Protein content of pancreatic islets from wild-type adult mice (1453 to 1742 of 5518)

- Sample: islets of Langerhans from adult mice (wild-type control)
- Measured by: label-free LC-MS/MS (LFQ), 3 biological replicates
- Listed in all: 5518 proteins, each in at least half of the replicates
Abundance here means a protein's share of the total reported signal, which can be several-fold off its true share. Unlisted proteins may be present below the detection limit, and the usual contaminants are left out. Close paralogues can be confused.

Sideroflexin-3 (Sfxn3): 100 ppm; DNA repair nuclease/redox regulator APEX1 (Apex1): 100 ppm; Serine/arginine repetitive matrix protein 2 (Srrm2): 100 ppm; Protein argonaute-2 (Ago2): 100 ppm; S-adenosylmethionine synthase isoform type-2 (Mat2a): 100 ppm; Phosphatidylinositol transfer protein alpha isoform (Pitpna): 100 ppm; Density-regulated protein (Denr): 100 ppm; Isocitrate dehydrogenase [NAD] subunit gamma 1, mitochondrial (Idh3g): 100 ppm; Macrophage-capping protein (Capg): 100 ppm; Poly [ADP-ribose] polymerase 1 (Parp1): 100 ppm; H/ACA ribonucleoprotein complex subunit DKC1 (Dkc1): 100 ppm; Ras GTPase-activating-like protein IQGAP2 (Iqgap2): 100 ppm; Exportin-1 (Xpo1): 100 ppm.
Torsin-1A-interacting protein 1 (Tor1aip1): 100 ppm; Rho-associated protein kinase 2 (Rock2): 100 ppm; Autophagy-related protein 2 homolog B (Atg2b): 99 ppm; Arf-GAP domain and FG repeat-containing protein 1 (Agfg1): 99 ppm; Hepatocyte growth factor-regulated tyrosine kinase substrate (Hgs): 99 ppm; Ribonuclease T2 (Rnaset2): 99 ppm; NADH dehydrogenase [ubiquinone] 1 beta subcomplex subunit 5, mitochondrial (Ndufb5): 99 ppm; Splicing factor 1 (Sf1): 99 ppm; ATP synthase F(0) complex subunit f, mitochondrial (Atp5mf): 99 ppm; Heat shock protein beta-1 (Hspb1): 99 ppm; Vacuolar protein sorting-associated protein VTA1 homolog (Vta1): 99 ppm; Mitochondrial glutamate carrier 1 (Slc25a22): 98 ppm; Glycogen phosphorylase, brain form (Pygb): 98 ppm.
ADP-ribosylation factor-like protein 3 (Arl3): 98 ppm; Ubiquitin recognition factor in ER-associated degradation protein 1 (Ufd1): 98 ppm; Myoferlin (Myof): 98 ppm; cAMP-dependent protein kinase type II-beta regulatory subunit (Prkar2b): 98 ppm; Ras-related protein Rab-8A (Rab8a): 98 ppm; Stomatin-like protein 2, mitochondrial (Stoml2): 98 ppm; Enhancer of mRNA-decapping protein 4 (Edc4): 97 ppm; Protein SON (Son): 97 ppm; Band 4.1-like protein 2 (Epb41l2): 97 ppm; AP-1 complex subunit gamma-1 (Ap1g1): 97 ppm; NADH dehydrogenase [ubiquinone] iron-sulfur protein 8, mitochondrial (Ndufs8): 97 ppm; Afadin (Afdn): 97 ppm; Vesicle-associated membrane protein 8 (Vamp8): 97 ppm.
Translocating chain-associated membrane protein 1 (Tram1): 96 ppm; Eukaryotic initiation factor 4A-III (Eif4a3): 96 ppm; Chromodomain-helicase-DNA-binding protein 4 (Chd4): 96 ppm; CCR4-NOT transcription complex subunit 1 (Cnot1): 96 ppm; Mitochondrial import receptor subunit TOM34 (Tomm34): 96 ppm; Superkiller complex protein 8 (Skic8): 96 ppm; Aflatoxin B1 aldehyde reductase member 2 (Akr7a2): 95 ppm; Large ribosomal subunit protein eL30 (Rpl30): 95 ppm; Small COPII coat GTPase SAR1B (Sar1b): 95 ppm; Desmoplakin (Dsp): 95 ppm; Vitamin D-binding protein (Gc): 95 ppm; Septin-5 (Septin5): 95 ppm; Glycine amidinotransferase, mitochondrial (Gatm): 95 ppm.
Small nuclear ribonucleoprotein Sm D2 (Snrpd2): 95 ppm; Serine/threonine-protein kinase WNK1 (Wnk1): 94 ppm; Rap1 GTPase-activating protein 2 (Rap1gap2): 94 ppm; Calpain-1 catalytic subunit (Capn1): 94 ppm; RNA-binding protein 3 (Rbm3): 94 ppm; NADH dehydrogenase [ubiquinone] iron-sulfur protein 7, mitochondrial (Ndufs7): 94 ppm; Protein dpy-30 homolog (Dpy30): 94 ppm; Cysteine and histidine-rich domain-containing protein 1 (Chordc1): 94 ppm; Amidophosphoribosyltransferase (Ppat): 94 ppm; CTP synthase 2 (Ctps2): 94 ppm; Ubiquitin-conjugating enzyme E2 D2 (Ube2d2): 94 ppm; NADH dehydrogenase [ubiquinone] 1 beta subcomplex subunit 4 (Ndufb4): 94 ppm; RuvB-like 2 (Ruvbl2): 94 ppm.
Calpain small subunit 1 (Capns1): 94 ppm; c-Myc-binding protein (Mycbp): 93 ppm; Uveal autoantigen with coiled-coil domains and ankyrin repeats (Uaca): 93 ppm; Ectonucleoside triphosphate diphosphohydrolase 1 (Entpd1): 93 ppm; Muscleblind-like protein 2 (Mbnl2): 93 ppm; Protein RUFY3 (Rufy3): 93 ppm; LRP chaperone MESD (Mesd): 92 ppm; Golgi membrane protein 1 (Golm1): 92 ppm; Nuclear transcription factor, X-box binding-like 1 (Nfxl1): 92 ppm; Neurocalcin-delta (Ncald): 92 ppm; NADH dehydrogenase [ubiquinone] 1 subunit C2 (Ndufc2): 92 ppm; Interleukin enhancer-binding factor 2 (Ilf2): 92 ppm; Osteoclast-stimulating factor 1 (Ostf1): 91 ppm.
Protein phosphatase methylesterase 1 (Ppme1): 91 ppm; Solute carrier family 7 member 14 (Slc7a14): 91 ppm; TBC1 domain family member 8B (Tbc1d8b): 91 ppm; Lysophospholipase-like protein 1 (Lyplal1): 91 ppm; Sequestosome-1 (Sqstm1): 91 ppm; Vitamin K epoxide reductase complex subunit 1 (Vkorc1): 91 ppm; Serine/threonine-protein phosphatase 6 regulatory subunit 3 (Ppp6r3): 91 ppm; CDGSH iron-sulfur domain-containing protein 2 (Cisd2): 91 ppm; Acyl-coenzyme A thioesterase 9, mitochondrial (Acot9/Acot10): 91 ppm; Secretory carrier-associated membrane protein 1 (Scamp1): 91 ppm; ATP-dependent 6-phosphofructokinase, liver type (Pfkl): 91 ppm; Coronin-1B (Coro1b): 91 ppm; Glycosyltransferase 8 domain-containing protein 1 (Glt8d1): 90 ppm.
Microtubule-associated protein RP/EB family member 1 (Mapre1): 90 ppm; Peptidyl-prolyl cis-trans isomerase NIMA-interacting 1 (Pin1): 90 ppm; eIF5-mimic protein 2 (Bzw1): 90 ppm; 3-mercaptopyruvate sulfurtransferase (Mpst): 90 ppm; NAD-dependent malic enzyme, mitochondrial (Me2): 90 ppm; Striatin-3 (Strn3): 90 ppm; Myeloid-derived growth factor (Mydgf): 90 ppm; RNA helicase (Ddx19b): 90 ppm; Prefoldin subunit 3 (Vbp1): 90 ppm; AP-3 complex subunit beta-1 (Ap3b1): 90 ppm; Protein NDRG1 (Ndrg1): 90 ppm; Retinoid-inducible serine carboxypeptidase (Scpep1): 90 ppm; Ganglioside-induced differentiation-associated protein 1-like 1 (Gdap1l1): 90 ppm.
Myosin regulatory light polypeptide 9 (Myl9): 90 ppm; Sister chromatid cohesion protein PDS5 homolog B (Pds5b): 89 ppm; Treacle protein (Tcof1): 89 ppm; Golgi reassembly-stacking protein 1 (Gorasp1): 89 ppm; NADH dehydrogenase [ubiquinone] 1 beta subcomplex subunit 3 (Ndufb3): 89 ppm; Prolyl 4-hydroxylase subunit alpha-1 (P4ha1): 89 ppm; Kinesin light chain 1 (Klc1): 88 ppm; Target of Myb1 membrane trafficking protein (Tom1): 88 ppm; Quinone oxidoreductase (Cryz): 88 ppm; Elongator complex protein 3 (Elp3): 88 ppm; Unconventional myosin-Ib (Myo1b): 88 ppm; Prefoldin subunit 5 (Pfdn5): 88 ppm; Acylamino-acid-releasing enzyme (Apeh): 88 ppm.
ARF GTPase-activating protein GIT1 (Git1): 88 ppm; Probable ATP-dependent RNA helicase DDX46 (Ddx46): 88 ppm; Protein flightless-1 homolog (Flii): 88 ppm; (E3-independent) E2 ubiquitin-conjugating enzyme UBE2O (Ube2o): 87 ppm; Alpha-synuclein (Snca): 87 ppm; S-methyl-5'-thioadenosine phosphorylase (Mtap): 87 ppm; NADH dehydrogenase [ubiquinone] iron-sulfur protein 5 (Ndufs5): 87 ppm; Ubiquitin carboxyl-terminal hydrolase isozyme L5 (Uchl5): 87 ppm; Golgi-resident adenosine 3',5'-bisphosphate 3'-phosphatase (Bpnt2): 87 ppm; Talin-2 (Tln2): 87 ppm; Protein phosphatase 1G (Ppm1g): 86 ppm; UDP-N-acetylglucosamine--peptide N-acetylglucosaminyltransferase 110 kDa subunit (Ogt): 86 ppm; Golgi phosphoprotein 3 (Golph3): 86 ppm.
Ribosome quality control complex subunit NEMF (Nemf): 86 ppm; CLIP-associating protein 1 (Clasp1): 86 ppm; Nuclear pore complex protein Nup93 (Nup93): 86 ppm; Tropomodulin-2 (Tmod2): 86 ppm; Sulfhydryl oxidase 2 (Qsox2): 86 ppm; G protein-regulated inducer of neurite outgrowth 1 (Gprin1): 86 ppm; Casein kinase II subunit beta (Csnk2b): 85 ppm; Kinesin-like protein KIF21A (Kif21a): 85 ppm; NADH dehydrogenase [ubiquinone] 1 alpha subcomplex subunit 6 (Ndufa6): 85 ppm; Charged multivesicular body protein 5 (Chmp5): 85 ppm; von Willebrand factor A domain-containing protein 5B2 (Vwa5b2): 85 ppm; Cullin-5 (Cul5): 85 ppm; RNA-binding protein 14 (Rbm14): 85 ppm.
Cleavage and polyadenylation specificity factor subunit 6 (Cpsf6): 85 ppm; Peroxisomal bifunctional enzyme (Ehhadh): 85 ppm; Regulation of nuclear pre-mRNA domain-containing protein 1B (Rprd1b): 84 ppm; Transmembrane emp24 domain-containing protein 5 (Tmed5): 84 ppm; Vasodilator-stimulated phosphoprotein (Vasp): 84 ppm; UBX domain-containing protein 4 (Ubxn4): 84 ppm; Alpha-mannosidase 2C1 (Man2c1): 84 ppm; Fermitin family homolog 2 (Fermt2): 84 ppm; Platelet-activating factor acetylhydrolase IB subunit alpha1 (Pafah1b3): 84 ppm; Mitochondrial import inner membrane translocase subunit Tim9 (Timm9): 84 ppm; Protein disulfide-isomerase A5 (Pdia5): 84 ppm; Sodium/potassium-transporting ATPase subunit beta-3 (Atp1b3): 84 ppm; Conserved oligomeric Golgi complex subunit 5 (Cog5): 83 ppm.
Mitotic checkpoint protein BUB3 (Bub3): 83 ppm; NEDD8-conjugating enzyme Ubc12 (Ube2m): 83 ppm; RNA-binding protein 47 (Rbm47): 83 ppm; ADP-ribosylation factor GTPase-activating protein 2 (Arfgap2): 83 ppm; Rho-related GTP-binding protein RhoG (Rhog): 83 ppm; Adenosine 5'-monophosphoramidase HINT3 (Hint3): 83 ppm; Enoyl-CoA delta isomerase 2 (Eci2): 83 ppm; Protein arginine N-methyltransferase 1 (Prmt1): 83 ppm; A-kinase anchor protein 13 (Akap13): 82 ppm; Nucleolar and coiled-body phosphoprotein 1 (Nolc1): 82 ppm; Spectrin beta chain (Sptbn2): 82 ppm; Beta-hexosaminidase subunit beta (Hexb): 82 ppm; Glycerophosphodiester phosphodiesterase 1 (Gde1): 82 ppm.
182 kDa tankyrase-1-binding protein (Tnks1bp1): 82 ppm; Oligoribonuclease, mitochondrial (Rexo2): 82 ppm; Seizure 6-like protein 2 (Sez6l2): 82 ppm; Synaptotagmin-13 (Syt13): 82 ppm; Epidermal growth factor receptor substrate 15-like 1 (Eps15l1): 82 ppm; Protein transport protein Sec61 subunit alpha isoform 1 (Sec61a1): 82 ppm; Protein S100-A13 (S100a13): 82 ppm; Sorting nexin-3 (Snx3): 82 ppm; Gamma-synuclein (Sncg): 82 ppm; Tensin-1 (Tns1): 82 ppm; Sarcosine dehydrogenase, mitochondrial (Sardh): 82 ppm; Podocalyxin (Podxl): 81 ppm; Integrin alpha-6 (Itga6): 81 ppm.
Nucleolar RNA helicase 2 (Ddx21): 81 ppm; ATP-dependent RNA helicase DDX42 (Ddx42): 81 ppm; Short/branched chain specific acyl-CoA dehydrogenase, mitochondrial (Acadsb): 81 ppm; Cleavage stimulation factor subunit 2 (Cstf2): 81 ppm; Prolyl-tRNA synthetase associated domain-containing protein 1 (Prorsd1): 80 ppm; Developmentally-regulated GTP-binding protein 1 (Drg1): 80 ppm; Ganglioside GM2 activator (Gm2a): 80 ppm; Tubulin beta-6 chain (Tubb6): 80 ppm; Unconventional myosin-XVIIIa (Myo18a): 80 ppm; Mitochondrial import receptor subunit TOM22 homolog (Tomm22): 80 ppm; Low molecular weight phosphotyrosine protein phosphatase (Acp1): 80 ppm; Large proline-rich protein BAG6 (Bag6): 80 ppm; Alpha-1,6-mannosyl-glycoprotein 2-beta-N-acetylglucosaminyltransferase (Mgat2): 80 ppm.
Ankyrin-3 (Ank3): 80 ppm; Large ribosomal subunit protein bL12m (Mrpl12): 80 ppm; Conserved oligomeric Golgi complex subunit 7 (Cog7): 79 ppm; Eukaryotic peptide chain release factor subunit 1 (Etf1): 79 ppm; Perilipin-3 (Plin3): 79 ppm; Cytochrome b-c1 complex subunit 8 (Uqcrq): 79 ppm; Large ribosomal subunit protein eL43 (Rpl37a): 79 ppm; NAD-dependent protein deacetylase sirtuin-2 (Sirt2): 79 ppm; WD repeat-containing protein 11 (Wdr11): 79 ppm; HBS1-like protein (Hbs1l): 79 ppm; STE20/SPS1-related proline-alanine-rich protein kinase (Stk39): 79 ppm; Endoplasmic reticulum aminopeptidase 1 (Erap1): 79 ppm; GMP reductase 1 (Gmpr): 79 ppm.
NADH:ubiquinone oxidoreductase core subunit V3 (Ndufv3): 79 ppm; Translation initiation factor eIF2B subunit beta (Eif2b2): 78 ppm; Guanine nucleotide-binding protein subunit alpha-11 (Gna11): 78 ppm; Actin-related protein 2/3 complex subunit 5 (Arpc5): 78 ppm; Thioredoxin-related transmembrane protein 2 (Tmx2): 78 ppm; Cytochrome c oxidase subunit 7A2, mitochondrial (Cox7a2): 78 ppm; Protein DDI1 homolog 2 (Ddi2): 78 ppm; Transcription elongation factor A protein-like 5 (Tceal5): 78 ppm; Costars family protein ABRACL (Abracl): 78 ppm; Junction plakoglobin (Jup): 78 ppm; Histone-binding protein RBBP4 (Rbbp4): 78 ppm; ATP-dependent clpX-like chaperone, mitochondrial (Clpx): 78 ppm; PRA1 family protein 3 (Arl6ip5): 78 ppm.
Ahnak2: 78 ppm; Choline-phosphate cytidylyltransferase A (Pcyt1a): 78 ppm; Proteasome subunit beta type-3 (Psmb3): 78 ppm; WASH complex subunit 2 (Washc2): 77 ppm; Fatty acid-binding protein, heart (Fabp3): 77 ppm; RNA-binding protein FUS (Fus): 77 ppm; Heme-binding protein 1 (Hebp1): 77 ppm; Ras-related protein Rab-6A (Rab6a): 77 ppm; Cullin-4A (Cul4a): 77 ppm; DnaJ homolog subfamily C member 5 (Dnajc5): 77 ppm; Bcl-2-associated transcription factor 1 (Bclaf1): 77 ppm; Serine/threonine-protein phosphatase 2A 65 kDa regulatory subunit A beta isoform (Ppp2r1b): 76 ppm; Transcription factor A, mitochondrial (Tfam): 76 ppm.
Translocation protein SEC62 (Sec62): 76 ppm; Ubiquitin carboxyl-terminal hydrolase 15 (Usp15): 76 ppm; Reticulon-1 (Rtn1): 76 ppm; Prostaglandin reductase 2 (Ptgr2): 76 ppm; Epidermal growth factor receptor kinase substrate 8-like protein 2 (Eps8l2): 76 ppm; COP9 signalosome complex subunit 7a (Cops7a): 76 ppm; FACT complex subunit SSRP1 (Ssrp1): 76 ppm; Poly(U)-binding-splicing factor PUF60 (Puf60): 76 ppm; Delta-1-pyrroline-5-carboxylate dehydrogenase, mitochondrial (Aldh4a1): 75 ppm; Protein kinase C alpha type (Prkca): 75 ppm; RNA-binding protein 10 (Rbm10): 75 ppm; Uricase (Uox): 75 ppm, detected in 2 of 3; Transcription factor BTF3 (Btf3): 75 ppm.
Platelet endothelial cell adhesion molecule (Pecam1): 75 ppm; High mobility group protein HMG-I/HMG-Y (Hmga1): 75 ppm; YLP motif-containing protein 1 (Ylpm1): 75 ppm; Sorting nexin-6 (Snx6): 74 ppm; Protein FAM114A2 (Fam114a2): 74 ppm; EH domain-containing protein 3 (Ehd3): 74 ppm; NADH dehydrogenase [ubiquinone] 1 beta subcomplex subunit 9 (Ndufb9): 74 ppm; Endophilin-B2 (Sh3glb2): 74 ppm; ATP-dependent Clp protease proteolytic subunit, mitochondrial (Clpp): 74 ppm; COP9 signalosome complex subunit 1 (Gps1): 74 ppm; Dynein light chain Tctex-type 1 (Dynlt1): 74 ppm; Ras-related protein Rab-18 (Rab18): 74 ppm; BolA-like protein 1 (Bola1): 74 ppm.
Guanine nucleotide-binding protein G(I)/G(S)/G(O) subunit gamma-12 (Gng12): 74 ppm; Acyl-CoA dehydrogenase family member 10 (Acad10): 74 ppm; Dolichyl-phosphate beta-glucosyltransferase (Alg5): 74 ppm; Uncharacterized protein KIAA0513 (Kiaa0513): 74 ppm; Endoplasmic reticulum-Golgi intermediate compartment protein 2 (Ergic2): 74 ppm; PHD finger-like domain-containing protein 5A (Phf5a): 74 ppm; Signal peptidase complex subunit 3 (Spcs3): 74 ppm; Putative hydrolase DDAH2 (Ddah2): 74 ppm; UMP-CMP kinase 2, mitochondrial (Cmpk2): 73 ppm; Crk-like protein (Crkl): 73 ppm; Cold-inducible RNA-binding protein (Cirbp): 73 ppm; Aftiphilin (Aftph): 73 ppm; Inositol 1,4,5-trisphosphate-gated calcium channel ITPR3 (Itpr3): 73 ppm.
BRISC complex subunit Abraxas 2 (Abraxas2): 73 ppm; Cystathionine gamma-lyase (Cth): 73 ppm; Glutaryl-CoA dehydrogenase, mitochondrial (Gcdh): 73 ppm; Amphiphysin (Amph): 73 ppm; BolA-like protein 2 (Bola2): 73 ppm; Pancreatic secretory granule membrane major glycoprotein GP2 (Gp2): 73 ppm; Metastasis-associated protein MTA2 (Mta2): 73 ppm; Prolargin (Prelp): 73 ppm; 26S proteasome non-ATPase regulatory subunit 8 (Psmd8): 73 ppm; Peroxisomal trans-2-enoyl-CoA reductase (Pecr): 73 ppm; Mitochondrial fission 1 protein (Fis1): 72 ppm; Beta-glucuronidase (Gusb): 72 ppm; MICOS complex subunit Mic27 (Apool): 72 ppm.
Lmo7 protein (Lmo7): 72 ppm; NADH dehydrogenase [ubiquinone] 1 alpha subcomplex subunit 5 (Ndufa5): 72 ppm; Ras-related protein Rab-5A (Rab5a): 72 ppm; Glutathione S-transferase Mu 5 (Gstm5): 72 ppm.